# NP_001272902.1 (enoyl-CoA delta isomerase 1, mitochondrial), Sus scrofa

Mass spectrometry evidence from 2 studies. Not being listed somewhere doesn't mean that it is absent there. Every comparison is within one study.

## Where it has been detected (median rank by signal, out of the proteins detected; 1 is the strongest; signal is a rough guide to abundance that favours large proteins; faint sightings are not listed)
• skeletal muscle (upper arm)  #280 of 1600 (1 study)
• skeletal muscle (thigh)  #300 of 1700 (1 study)
• heart  #300 of 1300 (2 studies, 230 to 360)
• skeletal muscle  #390 of 1800 (2 studies, 330 to 450)
• triceps brachii muscle  #340 of 950 (1 study)
• biceps femoris muscle  #340 of 910 (1 study)

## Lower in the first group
• skeletal muscle of domestic pigs | DMD exon 52 deletion vs wild type, younger than 1 week | 2.7x (n=4)